SAOUHSC_01074, Uncharacterized protein, Staphylococcus aureus

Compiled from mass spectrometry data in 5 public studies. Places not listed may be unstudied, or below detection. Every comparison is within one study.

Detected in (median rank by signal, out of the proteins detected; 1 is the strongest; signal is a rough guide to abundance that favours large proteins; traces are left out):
- cultured cells	#730 of 1600 (4 studies, 370 to 970)

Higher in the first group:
- Staphylococcus aureus USA300 JE2 strains grown in Mueller-Hinton broth | monensin-resistant mutant 2 vs susceptible parent strain | 1.6-fold (n=2)
- Staphylococcus aureus USA300 JE2 strains grown in Mueller-Hinton broth | monensin-resistant mutant 3 vs susceptible parent strain | 1.5-fold (n=2)
- Staphylococcus aureus USA300 JE2 strains grown in Mueller-Hinton broth | monensin-resistant mutant 4 vs susceptible parent strain | 1.5-fold (n=2)

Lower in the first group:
- ciprofloxacin-resistant Staphylococcus aureus (strain NCTC 8325 background) | A549 cell infection environment vs TSB medium | 1.9-fold (n=3)